## Gzmd (Granzyme D) in Mus musculus

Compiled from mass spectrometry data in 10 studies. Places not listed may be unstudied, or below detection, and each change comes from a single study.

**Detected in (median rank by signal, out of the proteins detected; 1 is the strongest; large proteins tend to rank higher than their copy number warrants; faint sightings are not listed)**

- CD8+ T cells	#1600 of 3500 (4 studies, 800 to 4300)
- cytotoxic T cells	#2600 of 6300 (2 studies, 2600 to 2700)

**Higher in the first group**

- CD3/CD28 activation for 48 h vs non-stimulated, empty vector [primary CD4+ T cells from mice transduced with an empty vector]: quantified only in Control 48 h (n=4)
- SGC-0946 vs DMSO [mouse CD8 T cells activated and expanded in culture for 8 days]: quantified only in SGC-0946 (n=4)
- Usp30 knockout vs wild type, IL-2 maintained [in vitro activated cytotoxic T lymphocytes from mouse, maintained in IL-2]: 3.8× (n=4)
- Usp30 knockout vs wild type, both restimulated with anti-CD3 for 4.5 h [in vitro activated cytotoxic T lymphocytes from mouse, maintained in IL-2]: 3.7× (n=4)
- Usp30 knockout vs wild type, both restimulated with anti-CD3 for 4.5 h plus cycloheximide [in vitro activated cytotoxic T lymphocytes from mouse, maintained in IL-2]: 2.9× (n=4)
- hypoxia vs normoxia, wild type [murine T cells]: 1.9× (n=4)

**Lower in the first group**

- FOXK1 overexpression vs empty vector, both activated with CD3/CD28 for 48 h [primary CD4+ T cells from mice transduced with a Foxk1 vector vs primary CD4+ T cells from mice transduced with an empty vector]: 3× (n=4)
- CpG ODN 1668 vs vehicle control [CD8+ T cells from mouse spleen expanded ex vivo]: 4.9× (n=5)
- Tmed10 knockout vs non-targeting control sgRNA [anti-CD3-activated CD8 T cells from spleens of OT-I/Cas9 mice, expanded in culture]: 1.6× (n=6)
- IRE1 knockout vs wild type [murine T cells]: 3.2× (n=3)